# SCO1 – Protein SCO1, mitochondrial in Saccharomyces cerevisiae

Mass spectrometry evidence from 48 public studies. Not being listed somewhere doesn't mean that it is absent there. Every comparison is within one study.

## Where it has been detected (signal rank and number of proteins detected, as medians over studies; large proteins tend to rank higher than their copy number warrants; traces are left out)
• cultured cells — #1700 of 3600 (37 studies, middle half 1400 to 2000)
• colonies — #1500 of 2500 (1 study)
• meiotic cells — #1700 of 2600 (1 study)

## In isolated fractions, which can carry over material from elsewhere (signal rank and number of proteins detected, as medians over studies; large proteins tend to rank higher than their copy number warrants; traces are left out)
• cultured cells, 78,000 g pellet — #280 of 2800 (1 study)
• cultured cells, nucleus — #430 of 3300 (1 study)
• cultured cells, 1,000 g pellet — #560 of 3900 (1 study)
• cultured cells, mitochondria — #490 of 2700 (4 studies, 190 to 810)
• cultured cells, 3,000 g pellet — #610 of 3900 (1 study)
• cultured cells, 24,000 g pellet — #580 of 3400 (1 study)

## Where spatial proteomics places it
• mitochondrion — yeast cells

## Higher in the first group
• ethanol vs glucose as carbon source, wild type, in Saccharomyces cerevisiae cells: 2.3x (n=4)
• oleate vs glucose as carbon source, in whole cells of Saccharomyces cerevisiae strain BY4741: 1.7x (n=4)

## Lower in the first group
• Hsf1 depletion with Msn2/Msn4 deletion vs wild type, at 42 °C for 60 min, in Saccharomyces cerevisiae cells: quantified only in WT soluble 42C (n=3)
• desiccated and rehydrated soluble fraction vs total lysate, in clarified lysate of Saccharomyces cerevisiae BY4742 cells from log-phase culture: quantified only in total lysate (n=3)

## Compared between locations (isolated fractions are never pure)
• Elo3-isolated ER membranes vs whole cell lysate, in Saccharomyces cerevisiae cells expressing Elo3 bait grown in SCD complete medium: 6.8x higher (n=3)
• Rtn1-isolated ER membranes vs whole cell lysate, in Saccharomyces cerevisiae cells expressing Rtn1 bait grown in SCD complete medium: 6.4x higher (n=3)

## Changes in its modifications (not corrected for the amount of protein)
• T56 phosphorylation (P23833): nitrogen starvation vs exponential growth, wild type, in Saccharomyces cerevisiae wild-type cells grown in synthetic dextrose complete medium: 3.4x lower (n=6)